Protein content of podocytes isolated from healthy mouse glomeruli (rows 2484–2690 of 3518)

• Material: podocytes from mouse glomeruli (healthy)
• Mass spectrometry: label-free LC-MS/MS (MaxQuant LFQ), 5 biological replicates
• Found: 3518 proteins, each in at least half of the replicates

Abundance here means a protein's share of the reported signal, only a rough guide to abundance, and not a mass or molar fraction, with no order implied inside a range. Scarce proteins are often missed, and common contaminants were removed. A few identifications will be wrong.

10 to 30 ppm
• Aaas – Aladin
• Abcg2 – Broad substrate specificity ATP-binding cassette transporter ABCG2
• Acad11 – Acyl-CoA dehydrogenase family member 11
• Acox3 – Peroxisomal acyl-coenzyme A oxidase 3
• Adnp – Activity-dependent neuroprotector homeobox protein
• Afdn – Afadin
• Ago1 – Protein argonaute-1
• Ago3 – Protein argonaute-3
• Akr1e2 – 1,5-anhydro-D-fructose reductase
• Anapc2 – Anaphase-promoting complex subunit 2
• Anapc5 – Anaphase-promoting complex subunit 5
• Ap1s1 – AP-1 complex subunit sigma-1A
• Arhgef10l – Rho guanine nucleotide exchange factor 10-like protein
• Arhgef11 – Rho guanine nucleotide exchange factor 11
• Atrx – Transcriptional regulator ATRX
• Aup1 – Lipid droplet-regulating VLDL assembly factor AUP1
• Babam2 – BRISC and BRCA1-A complex member 2
• Bag3 – BAG family molecular chaperone regulator 3
• Bcs1l – Mitochondrial chaperone BCS1
• Bmpr2 – Bone morphogenetic protein receptor type-2
• Bsg – Basigin
• Cars1 – Cysteine--tRNA ligase, cytoplasmic
• Ccdc51 – Mitochondrial potassium channel
• Cdc42ep1 – Cdc42 effector protein 1
• Cdc73 – Parafibromin
• Cdkn2aip – CDKN2A-interacting protein
• Ces1d – Carboxylesterase 1D
• Chkb – Choline/ethanolamine kinase
• Colgalt2 – Procollagen galactosyltransferase 2
• Comtd1 – Catechol O-methyltransferase domain-containing protein 1
• Cops7b – COP9 signalosome complex subunit 7b
• Coq9 – Ubiquinone biosynthesis protein COQ9, mitochondrial
• Crtap – Cartilage-associated protein
• Ctsh – Pro-cathepsin H
• Cutc – Copper homeostasis protein cutC homolog
• Dcaf7 – DDB1- and CUL4-associated factor 7
• Dcakd – Dephospho-CoA kinase domain-containing protein
• Ddx27 – Probable ATP-dependent RNA helicase DDX27
• Ddx3y – ATP-dependent RNA helicase DDX3Y
• Dip2a – Disco-interacting protein 2 homolog A
• Drap1 – Dr1-associated corepressor
• Drg2 – Developmentally-regulated GTP-binding protein 2
• Dsp – Desmoplakin
• Edf1 – Endothelial differentiation-related factor 1
• Eef1e1 – Eukaryotic translation elongation factor 1 epsilon-1
• Elp3 – Elongator complex protein 3
• Emc4 – ER membrane protein complex subunit 4
• Eva1b – Protein eva-1 homolog B
• Farp2 – FERM, ARHGEF and pleckstrin domain-containing protein 2
• Fdxr – NADPH:adrenodoxin oxidoreductase, mitochondrial
• Fmr1 – Fragile X messenger ribonucleoprotein 1
• Folr1 – Folate receptor alpha
• Frmd8 – FERM domain-containing protein 8
• Gclc – Glutamate--cysteine ligase catalytic subunit
• Gfpt1 – Glutamine--fructose-6-phosphate aminotransferase [isomerizing] 1
• Ghdc – GH3 domain-containing protein
• Glb1 – Beta-galactosidase
• Gmppa – Mannose-1-phosphate guanylyltransferase regulatory subunit alpha
• Gna12 – Guanine nucleotide-binding protein subunit alpha-12
• Gnao1 – Guanine nucleotide-binding protein G(o) subunit alpha
• Gopc – Golgi-associated PDZ and coiled-coil motif-containing protein
• Gstt2 – Glutathione S-transferase theta-2
• Gstz1 – Maleylacetoacetate isomerase
• Gtf3c3 – General transcription factor IIIC, polypeptide 3
• Guk1 – Guanylate kinase
• H2-Ab1 – H-2 class II histocompatibility antigen, A-D beta chain
• H2-L – H-2 class I histocompatibility antigen, L-D alpha chain
• Hccs – Holocytochrome c-type synthase
• Hddc3 – Guanosine-3',5'-bis(diphosphate) 3'-pyrophosphohydrolase MESH1
• Hexb – Beta-hexosaminidase subunit beta
• Hspa2 – Heat shock-related 70 kDa protein 2
• Inpp5a – Inositol polyphosphate-5-phosphatase A
• Ints3 – Integrator complex subunit 3
• Iqsec1 – IQ motif and SEC7 domain-containing protein 1
• Isy1 – Pre-mRNA-splicing factor ISY1 homolog
• Klc2 – Kinesin light chain
• Kras – GTPase KRas
• Lars2 – Probable leucine--tRNA ligase, mitochondrial
• Lpin2 – Phosphatidate phosphatase LPIN2
• Lrrfip2 – Leucine-rich repeat flightless-interacting protein 2
• Lsm2 – U6 snRNA-associated Sm-like protein LSm2
• Lzic – Protein LZIC
• Malt1 – Mucosa-associated lymphoid tissue lymphoma translocation protein 1 homolog
• Manba – Beta-mannosidase
• Map2k4 – Dual specificity mitogen-activated protein kinase kinase 4
• Map3k5 – Mitogen-activated protein kinase kinase kinase 5
• Mapre3 – Microtubule-associated protein RP/EB family member 3
• Mbnl1 – Muscleblind-like protein 1
• Metap1 – Methionine aminopeptidase 1
• Mri1 – Methylthioribose-1-phosphate isomerase
• Mrps22 – Small ribosomal subunit protein mS22
• Mrto4 – mRNA turnover protein 4 homolog
• Mta1 – Metastasis-associated protein MTA1
• Naa10/Naa11 – N-alpha-acetyltransferase 10
• Nadk2 – NAD kinase 2, mitochondrial
• Nbas – Neuroblastoma amplified sequence
• Nck1 – SH2/SH3 adapter protein Nck1
• Ndufa2 – NADH dehydrogenase [ubiquinone] 1 alpha subcomplex subunit 2
• Ndufa5 – NADH dehydrogenase [ubiquinone] 1 alpha subcomplex subunit 5
• Nectin2 – Nectin-2
• Nek7 – Serine/threonine-protein kinase Nek7
• Nelfb – Negative elongation factor B
• Nemf – Ribosome quality control complex subunit NEMF
• Nf1 – Neurofibromin
• Nif3l1 – NIF3-like protein 1
• Nr2f2 – COUP transcription factor 2
• Nrip2 – Nuclear receptor interacting protein 2
• Nup214 – Nuclear pore complex protein Nup214
• Nup37 – Nucleoporin Nup37
• Nutf2 – Nuclear transport factor 2
• Oxr1 – Oxidation resistance protein 1
• Palm – Paralemmin-1
• Parp12 – Protein mono-ADP-ribosyltransferase PARP12
• Pcnt – Pericentrin
• Pdcd11 – Protein RRP5 homolog
• Pde2a – cGMP-dependent 3',5'-cyclic phosphodiesterase
• Pex14 – Peroxisomal membrane protein PEX14
• Pgp – Glycerol-3-phosphate phosphatase
• Phf5a – PHD finger-like domain-containing protein 5A
• Phip – PH-interacting protein
• Phldb1 – Pleckstrin homology-like domain family B member 1
• Pigk – GPI-anchor transamidase
• Pik3r4 – Phosphoinositide 3-kinase regulatory subunit 4
• Pip5k1c – Phosphatidylinositol 4-phosphate 5-kinase type-1 gamma
• Pkd2 – Polycystin-2
• Plpp3 – Phospholipid phosphatase 3
• Pnpla8 – Calcium-independent phospholipase A2-gamma
• Poglut3 – Protein O-glucosyltransferase 3
• Ppfibp2 – Liprin-beta-2
• Ppp1r12c – Protein phosphatase 1 regulatory subunit 12C
• Ppp4r3a – Serine/threonine-protein phosphatase 4 regulatory subunit 3A
• Prkca – Protein kinase C alpha type
• Prkce – Protein kinase C epsilon type
• Prpf3 – U4/U6 small nuclear ribonucleoprotein Prp3
• Psap – Prosaposin
• Psmd9 – 26S proteasome non-ATPase regulatory subunit 9
• Ptdss1 – Phosphatidylserine synthase 1
• Pts – 6-pyruvoyl tetrahydrobiopterin synthase
• Pum3 – Pumilio homolog 3
• Rab9a – Ras-related protein Rab-9A
• Rad23a – UV excision repair protein RAD23 homolog A
• Rad23b – UV excision repair protein RAD23 homolog B
• Ranbp3 – Ran-binding protein 3
• Rap2a – Ras-related protein Rap-2a
• Rbbp5 – Retinoblastoma-binding protein 5
• Rbm15 – RNA-binding protein 15
• Rbm22 – Pre-mRNA-splicing factor RBM22
• Rhbdf2 – Inactive rhomboid protein 2
• Rhot2 – Mitochondrial Rho GTPase 2
• Rhpn2 – Rhophilin-2
• Rnmt – mRNA cap guanine-N(7) methyltransferase
• Rpa1 – Replication protein A 70 kDa DNA-binding subunit
• Rpf2 – Ribosome production factor 2 homolog
• Rpp30 – Ribonuclease P protein subunit p30
• Rptor – Regulatory-associated protein of mTOR
• Rragc/Rragd – Ras-related GTP-binding protein C
• Rsf1 – Remodeling and spacing factor 1
• Rusf1 – RUS family member 1
• Sccpdh – Saccharopine dehydrogenase-like oxidoreductase
• Sh3bp5l – SH3 domain-binding protein 5-like
• Sh3gl1 – Endophilin-A2
• Slain2 – SLAIN motif-containing protein 2
• Slc12a9 – Solute carrier family 12 member 9
• Slc30a5 – Proton-coupled zinc antiporter SLC30A5
• Slc35b2 – Adenosine 3'-phospho 5'-phosphosulfate transporter 1
• Slc3a2 – Amino acid transporter heavy chain SLC3A2
• Slc44a1 – Choline transporter-like protein 1
• Slmap – Sarcolemmal membrane-associated protein
• Smarcd3 – SWI/SNF-related matrix-associated actin-dependent regulator of chromatin subfamily D member 3
• Son – Protein SON
• Spcs1 – Signal peptidase complex subunit 1
• Srsf4 – Serine/arginine-rich splicing factor 4
• St6gal1 – Beta-galactoside alpha-2,6-sialyltransferase 1
• Stat5b/Stat5a – Signal transducer and activator of transcription 5B
• Supv3l1 – ATP-dependent RNA helicase SUPV3L1, mitochondrial
• Syap1 – Synapse-associated protein 1
• Tbc1d4 – TBC1 domain family member 4
• Tmbim6 – Bax inhibitor 1
• Tnks1bp1 – 182 kDa tankyrase-1-binding protein
• Tnpo3 – Transportin-3
• Tpm2 – Tropomyosin 2, beta
• Trappc5 – Trafficking protein particle complex subunit 5
• Trappc6b – Trafficking protein particle complex subunit 6B
• Trpm4 – Transient receptor potential cation channel subfamily M member 4
• Tut7 – Terminal uridylyltransferase 7
• Uap1l1 – UDP-N-acetylhexosamine pyrophosphorylase-like protein 1
• Ube2z – Ubiquitin-conjugating enzyme E2 Z
• Uckl1 – Uridine-cytidine kinase-like 1
• Ugt3a2 – UDP-glucuronosyltransferase 3A2
• Uprt – Uracil phosphoribosyltransferase homolog
• Usp19 – Ubiquitin carboxyl-terminal hydrolase 19
• Vamp5 – Vesicle-associated membrane protein 5
• Vcpip1 – Deubiquitinating protein VCPIP1
• Vps18 – Vacuolar protein sorting-associated protein 18 homolog
• Vps25 – Vacuolar protein-sorting-associated protein 25
• Vps33b – Vacuolar protein sorting-associated protein 33B
• Vti1b – Vesicle transport through interaction with t-SNAREs homolog 1B
• Washc4 – WASH complex subunit 4
• Wbp11 – WW domain-binding protein 11
• Wdr13 – WD repeat-containing protein 13
• Wdr18 – WD repeat-containing protein 18
• Wt1 – Wilms tumor protein homolog
• Xrn1 – 5'-3' exoribonuclease 1
• Zbtb20 – Zinc finger and BTB domain-containing protein 20
• Zmynd11 – Zinc finger MYND domain-containing protein 11
• Znf326 – DBIRD complex subunit ZNF326
• Zranb2 – Zinc finger Ran-binding domain-containing protein 2